Title: Mouse lung cells inside versus outside breast cancer metastatic niches, sorted by a cell-transferred fluorescent label

Breast cancer cells seeded in mouse lungs were engineered to release a cell-penetrating fluorescent protein that neighbouring host cells take up. This marks the cells of the local metastatic niche. Labelled lung cells were sorted from metastatic lungs and compared with unlabelled lung cells from the same tissue, which lie away from the tumour cells.

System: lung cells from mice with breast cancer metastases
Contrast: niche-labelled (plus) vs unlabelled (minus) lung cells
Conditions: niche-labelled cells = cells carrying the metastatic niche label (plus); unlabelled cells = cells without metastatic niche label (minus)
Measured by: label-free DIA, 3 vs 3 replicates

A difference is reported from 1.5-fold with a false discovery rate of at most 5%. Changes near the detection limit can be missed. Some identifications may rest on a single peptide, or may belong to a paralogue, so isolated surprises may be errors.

Of 1652 proteins compared, 3 were higher and none lower in “niche-labelled cells” than in “unlabelled cells”.

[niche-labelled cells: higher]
Ifi44 (Interferon-induced protein 44): 7.4×, 3/3 agree; Ifi205a (Interferon-activable protein 205-A): 5.2×, 3/3 agree; P01915 (H-2 class II histocompatibility antigen, E-D beta chain): 3.7×, 3/3 agree.

Interferon-inducible proteins (Ifi44, Ifi205a) and an MHC class II beta chain are among the proteins higher in the labelled cells. This points to an interferon-stimulated or antigen-presenting component near the metastases. Because sorted populations can differ in their mix of cell types, these differences may reflect which cells are present in the niche rather than changes within one cell type.